== Short-chain fatty acids in cecal contents of untreated C57BL/6 mice ==

Cecal contents were taken from young C57BL/6 mice that received plain drinking water and no antibiotic or infection. Short-chain fatty acids are made when gut bacteria ferment dietary fibre and protein, and they were measured by gas chromatography-mass spectrometry. These mice are the untreated reference for antibiotic-treated and Clostridioides difficile-infected animals.

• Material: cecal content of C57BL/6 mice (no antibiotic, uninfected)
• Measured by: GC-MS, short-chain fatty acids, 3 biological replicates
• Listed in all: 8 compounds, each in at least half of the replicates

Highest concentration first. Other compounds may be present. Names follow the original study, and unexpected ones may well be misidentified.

1. Acetic acid
2. Butyric acid
3. Propionic acid
4. Valeric acid
5. Isovaleric acid
6. Octanoic acid
7. Hexanoic acid
8. Heptanoic acid

Acetate, butyrate and propionate together make up nearly all of the measured acids, the usual pattern for a healthy fermenting microbiota. Valerate, the branched isovalerate and the medium-chain acids (hexanoate, heptanoate, octanoate) are minor.